# Proteins of pikeperch (Sander lucioperca) ovarian fluid (rows 1–184 of 554)

Ovarian fluid was taken from ovulated pikeperch whose ovulation had been induced with a gonadoliberin analog. It was collected only from egg batches of high fertilization quality and analysed by label-free shotgun proteomics. Pikeperch is a percid whose eggs, unlike salmonid eggs, do not stay viable for long after ovulation.

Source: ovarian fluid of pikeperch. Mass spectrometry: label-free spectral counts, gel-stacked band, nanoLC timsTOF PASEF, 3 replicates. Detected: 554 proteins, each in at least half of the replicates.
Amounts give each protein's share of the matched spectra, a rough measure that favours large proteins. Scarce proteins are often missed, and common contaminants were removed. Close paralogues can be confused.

1. XP_031163117.1, vitellogenin-2-like isoform X1  6.9%
2. XP_031150158.1, transferrin-a isoform X1  5.3%
3. XP_031145028.1, complement C3-like isoform X1  5.2%
4. XP_035857593.1, alpha-2-macroglobulin-like isoform X1  5%
5. XP_031147766.1, hemopexin isoform X1  2.3%
6. XP_035856321.1, complement C3-like  1.9%
7. XP_031139618.2, alpha-2-macroglobulin-like  1.9%
8. XP_031177362.1, alpha-1-antitrypsin-like protein CM55-SI  1.5%
9. XP_031139526.1, apolipoprotein A-Ib  1.4%
10. XP_031138150.1, complement factor H  1.1%
11. XP_035857333.1, cadherin-23-like  1.1%
12. XP_031151286.1, alpha-1-antitrypsin homolog  1.1%
13. XP_031167879.1, antithrombin-III isoform X1  1%
14. XP_031162229.1, uncharacterized protein LOC116054692  0.97%
15. XP_035862083.1, collagen alpha-3(VI) chain-like  0.95%
16. XP_035857592.1, alpha-2-macroglobulin-like isoform X2  0.94%
17. XP_031140202.1, hyaluronan-binding protein 2  0.91%
18. XP_035858683.1, mucin-5AC-like isoform X1  0.87%
19. XP_031163210.1, vitellogenin 3, phosvitinless  0.87%
20. XP_031138279.1, antihemorrhagic factor cHLP-B  0.83%
21. XP_031143353.1, inter-alpha-trypsin inhibitor heavy chain H3-like  0.8%
22. XP_031163577.1, angiotensinogen  0.77%
23. XP_031177051.1, complement C3-like isoform X1  0.76%
24. XP_031151997.2, zona pellucida sperm-binding protein 4-like isoform X4  0.76%
25. XP_035862595.1, complement C3-like isoform X1  0.75%
26. XP_031165504.1, serpin A3-5-like  0.74%
27. XP_031158001.1, complement C5 isoform X1  0.71%
28. XP_031162268.1, fibronectin 1b isoform X3  0.71%
29. XP_035857607.1, alpha-2-macroglobulin-like  0.7%
30. XP_031139716.1, ceruloplasmin  0.68%
31. XP_031156474.2, very low-density lipoprotein receptor isoform X2  0.66%
32. XP_031162939.1, vitellogenin-1-like  0.64%
33. XP_031134097.1, inter-alpha-trypsin inhibitor heavy chain H3  0.63%
34. XP_031135812.1, complement C1q tumor necrosis factor-related protein 3-like  0.62%
35. XP_031173480.1, complement component C9 isoform X1  0.61%
36. XP_031176070.1, complement factor B-like  0.59%
37. XP_031154830.1, complement C4-B  0.56%
38. XP_031175699.1, prothrombin  0.55%
39. XP_031174966.1, complement C3-like  0.53%
40. XP_031146118.2, acidic mammalian chitinase-like  0.53%
41. XP_031145029.1, complement C3-like  0.51%
42. XP_031165505.1, hibernation-specific plasma protein HP-55-like  0.5%
43. XP_031158497.1, fibrinogen beta chain  0.48%
44. XP_031158599.2, plasma protease C1 inhibitor  0.47%
45. XP_031133425.2, complement component C6  0.47%
46. XP_031176948.1, zona pellucida sperm-binding protein 4-like  0.46%
47. XP_031173151.1, alpha-1-antitrypsin-like protein CM55-MS isoform X2  0.44%
48. XP_031178903.1, biotinidase-like isoform X1  0.44%
49. XP_031159732.1, zona pellucida glycoprotein d isoform X1  0.42%
50. XP_031173154.1, alpha-1-antitrypsin-like protein CM55-ST  0.41%
51. XP_035861059.1, alpha-1-antitrypsin homolog isoform X1  0.41%
52. XP_035863459.1, vitellogenin-2-like  0.4%
53. XP_031160863.1, complement component C7  0.4%
54. XP_031156210.1, inter-alpha-trypsin inhibitor heavy chain H2  0.39%
55. XP_031158489.1, fibrinogen alpha chain isoform X1  0.38%
56. XP_031161583.1, heparin cofactor 2  0.38%
57. XP_031151633.1, apolipoprotein A-IV-like  0.38%
58. XP_031158152.1, fibrinogen gamma chain  0.38%
59. XP_031169705.1, plasminogen  0.37%
60. XP_031145027.1, complement C3-like isoform X1  0.36%
61. XP_035856128.1, low-density lipoprotein receptor isoform X1  0.36%
62. XP_031152486.2, latexin isoform X1  0.35%
63. XP_031133902.1, protein AMBP-like  0.34%
64. XP_031175698.1, coagulation factor VIIi  0.34%
65. XP_031138103.1, lipocalin-like  0.34%
66. XP_031138162.1, kininogen-1 isoform X1  0.33%
67. XP_031145292.1, uncharacterized protein soul5l  0.32%
68. XP_031166247.1, coagulation factor XIII A chain-like  0.31%
69. XP_031179016.1, coagulation factor XI-like  0.29%
70. XP_031135082.1, zona pellucida sperm-binding protein 3  0.29%
71. XP_031178307.1, apolipoprotein Bb, tandem duplicate 1  0.29%
72. XP_031157046.1, uncharacterized protein LOC116050960  0.29%
73. XP_035852865.1, papilin-like  0.29%
74. XP_031150279.1, complement factor H-like isoform X2  0.29%
75. XP_031149215.2, complement component C8 beta chain  0.28%
76. XP_031165511.1, serpin A3-5-like isoform X4  0.28%
77. XP_031163542.2, ectonucleotide pyrophosphatase/phosphodiesterase family member 2-like  0.28%
78. XP_035848874.1, clumping factor A-like  0.27%
79. XP_031132511.2, complement factor I isoform X1  0.27%
80. XP_031154270.1, sex hormone-binding globulin  0.27%
81. XP_031172592.2, complement receptor type 1 isoform X1  0.27%
82. XP_031139388.1, alpha-2-macroglobulin isoform X1  0.26%
83. XP_035850171.1, L-amino-acid oxidase-like isoform X1  0.26%
84. XP_031150276.1, alpha-2-HS-glycoprotein-like  0.25%
85. XP_031150860.1, galactose-specific lectin nattectin-like isoform X1  0.25%
86. XP_031133426.2, complement component 7b  0.25%
87. XP_035851636.1, phospholipase B1, membrane-associated-like  0.24%
88. XP_031145404.1, beta-2-glycoprotein 1-like  0.24%
89. XP_031138154.1, complement factor H-like isoform X3  0.24%
90. XP_031169174.1, lumican  0.23%
91. XP_031145100.1, complement C3-like isoform X2  0.23%
92. XP_031139641.1, complement C2  0.22%
93. XP_031157047.1, uncharacterized protein LOC116050961  0.22%
94. XP_031170899.2, retinol-binding protein 4 isoform X1  0.21%
95. XP_031142412.1, L-rhamnose-binding lectin SML-like  0.21%
96. XP_035864655.1, arachidonate 12-lipoxygenase, 12R-type-like isoform X1  0.21%
97. XP_035852432.1, hibernation-specific plasma protein HP-55-like isoform X1  0.21%
98. XP_031163119.1, vitellogenin-2-like  0.21%
99. XP_031176570.1, actin, cytoplasmic 2  0.2%
100. XP_035854277.1, immunoglobulin superfamily member 10-like  0.2%
101. XP_031176409.2, complement C3-like isoform X1  0.2%
102. XP_031144808.1, apolipoprotein Eb  0.2%
103. XP_031165035.1, uncharacterized protein LOC116056820  0.19%
104. XP_035862199.1, apolipoprotein A-II  0.19%
105. XP_031155555.1, C-type lectin domain family 4 member D-like  0.19%
106. XP_035860025.1, galactose-specific lectin nattectin-like  0.19%
107. XP_031138896.2, fibulin-1 isoform X1  0.19%
108. XP_031162833.1, multiple inositol polyphosphate phosphatase 1-like  0.19%
109. XP_031139598.2, alpha-2-macroglobulin-like  0.19%
110. XP_031166612.1, hypoxia up-regulated protein 1  0.19%
111. XP_031149204.1, complement component C8 alpha chain  0.19%
112. XP_035859971.1, coagulation factor V isoform X1  0.18%
113. XP_031144814.1, apolipoprotein A-I-like isoform X1  0.18%
114. XP_031165512.1, serpin A3-5-like isoform X5  0.18%
115. XP_031166742.1, matrix metallopeptidase 30  0.17%
116. XP_031135290.1, fucolectin-7-like  0.17%
117. XP_035861710.1, collagen alpha-1(XXI) chain-like isoform X1  0.17%
118. XP_031135506.1, complement C1q-like protein 4 isoform X1  0.17%
119. XP_031140637.1, fibulin-1 isoform X1  0.17%
120. XP_031167662.1, antihemorrhagic factor BJ46a-like isoform X1  0.17%
121. XP_031175719.2, uncharacterized protein LOC116064680 isoform X1  0.17%
122. XP_031150862.1, galactose-specific lectin nattectin-like isoform X1  0.16%
123. XP_031166515.1, filamin-A isoform X1  0.16%
124. XP_031169950.1, uncharacterized protein LOC116060508  0.16%
125. XP_031168316.1, insulin-like growth factor-binding protein complex acid labile subunit  0.16%
126. XP_031157044.1, uncharacterized protein LOC116050958 isoform X1  0.15%
127. XP_031144960.1, zona pellucida sperm-binding protein 3  0.15%
128. XP_031149673.1, pancreatic alpha-amylase  0.15%
129. XP_035858659.1, zona pellucida sperm-binding protein 3-like isoform X1  0.15%
130. XP_035848684.1, major histocompatibility complex class I-related gene protein-like isoform X5  0.15%
131. XP_031167679.2, alpha-2-HS-glycoprotein-like  0.15%
132. XP_031160162.1, cerebellin-1-like isoform X1  0.15%
133. XP_031166497.1, complement C3-like  0.15%
134. XP_031141381.1, carboxylesterase 3 isoform X1  0.14%
135. XP_031174738.1, granulin a isoform X1  0.14%
136. XP_031148352.1, vitamin K-dependent protein C  0.14%
137. XP_031158108.2, uncharacterized protein LOC116051693  0.14%
138. XP_031171815.1, uncharacterized protein si:ch1073-126c3.2  0.14%
139. XP_031145405.1, beta-2-glycoprotein 1-like  0.13%
140. XP_031157404.1, hepatocyte growth factor-like protein  0.13%
141. XP_031166541.1, heat shock cognate 71 kDa protein  0.13%
142. XP_031165513.1, serpin A3-3-like  0.13%
143. XP_031163069.1, di-N-acetylchitobiase  0.13%
144. XP_031165498.2, uncharacterized protein LOC116057254  0.12%
145. XP_035857476.1, serpin peptidase inhibitor, clade F (alpha-2 antiplasmin, pigment epithelium derived factor), member 2b  0.12%
146. XP_031174687.1, pentraxin fusion protein-like  0.12%
147. XP_031175722.2, uncharacterized protein LOC116064680 isoform X5  0.12%
148. XP_031166475.1, microfibril-associated glycoprotein 4-like isoform X1  0.12%
149. XP_031139597.2, alpha-2-macroglobulin-like isoform X2  0.12%
150. XP_031175570.1, glutathione peroxidase 3 isoform X1  0.12%
151. XP_031136279.1, complement factor D  0.12%
152. XP_031134946.1, protein Z-dependent protease inhibitor  0.12%
153. XP_031168627.1, protein Z, vitamin K-dependent plasma glycoprotein a  0.12%
154. XP_031165507.1, serpin A3-5-like  0.11%
155. XP_031168859.1, hemoglobin subunit alpha-1-like  0.11%
156. XP_031178419.1, leucine-rich alpha-2-glycoprotein-like  0.11%
157. XP_031162820.1, properdin  0.11%
158. XP_035855332.1, furin (paired basic amino acid cleaving enzyme) a  0.11%
159. XP_031137366.1, 72 kDa type IV collagenase  0.11%
160. XP_031179789.2, nucleoside diphosphate kinase A1-like isoform X2  0.1%
161. XP_031175915.1, moesin a isoform X1  0.1%
162. XP_031132531.2, galactose-specific lectin nattectin-like  0.1%
163. XP_031175311.1, Down syndrome cell adhesion molecule-like protein 1 homolog  0.1%
164. XP_031139585.1, alpha-2-macroglobulin-like isoform X5  0.1%
165. XP_031146788.1, carbonic anhydrase  0.1%
166. XP_031155128.1, serum amyloid P-component-like  0.1%
167. XP_031150839.1, plastin-2  0.1%
168. XP_035861722.1, complement C1r-A subcomponent-like  0.1%
169. XP_031147857.1, amyloid beta (A4) precursor protein a isoform X1  0.1%
170. XP_031161648.1, natterin-3-like isoform X1  0.099%
171. XP_035848954.1, tumor necrosis factor receptor superfamily member 6B-like  0.098%
172. XP_031178672.2, ectonucleotide pyrophosphatase/phosphodiesterase family member 2 isoform X2  0.094%
173. XP_031145064.1, basement membrane-specific heparan sulfate proteoglycan core protein-like isoform X1  0.094%
174. XP_031146657.1, neuroserpin  0.093%
175. XP_031172378.1, transketolase-like protein 2  0.09%
176. XP_031178308.1, apolipoprotein B-100-like  0.088%
177. XP_031151374.1, follistatin-related protein 1  0.088%
178. XP_035852940.1, uncharacterized protein LOC116065219  0.088%
179. XP_031138290.1, fetuin-B  0.088%
180. XP_031173133.1, zona pellucida sperm-binding protein 4-like  0.087%
181. XP_031165521.1, serpin A3-5-like  0.086%
182. XP_031147370.1, ATP synthase subunit beta, mitochondrial  0.084%
183. XP_031178366.1, heat shock protein HSP 90-beta isoform X1  0.084%
184. XP_035857306.1, amyloid-like protein 2 isoform X1  0.083%

Vitellogenin-2-like, transferrin-a, complement C3 and alpha-2-macroglobulin are the most abundant proteins, alongside hemopexin and serpins. Zona pellucida proteins and a phosvitinless vitellogenin reflect contact with the eggs.